# Gallus gallus Uncharacterized protein (RBM15)

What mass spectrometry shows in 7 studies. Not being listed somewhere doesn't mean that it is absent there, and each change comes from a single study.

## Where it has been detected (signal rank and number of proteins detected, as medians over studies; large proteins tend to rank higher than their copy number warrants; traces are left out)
  bursa of Fabricius (Gallus gallus with Reticuloendotheliosis virus) | no. 1500 of 5600 (1 study)
  DT40 cells | no. 1900 of 6100 (1 study)
  chondrogenic micromass culture | no. 2200 of 5900 (1 study)
  midbrain | no. 3100 of 5800 (1 study)
  brain | no. 4300 of 6300 (1 study)

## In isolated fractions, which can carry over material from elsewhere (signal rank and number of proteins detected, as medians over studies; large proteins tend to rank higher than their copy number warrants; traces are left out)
  DT40 cells, chromatin | no. 700 of 4200 (1 study)

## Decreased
  day 15 vs day 1 of chondrogenic culture — chondrogenic micromass cultures from chicken embryonic limb bud chondroprogenitor cells — 3.8x (n=3)
  day 6 vs day 1 of chondrogenic culture — chondrogenic micromass cultures from chicken embryonic limb bud chondroprogenitor cells — 2.8x (n=3)

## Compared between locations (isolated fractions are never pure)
  migrasomes (collagen) vs cell body — Gallus gallus embryo cells — 3.2x lower (n=3)
  migrasomes (trypsin) vs cell body — Gallus gallus embryo cells — 2.8x lower (n=2)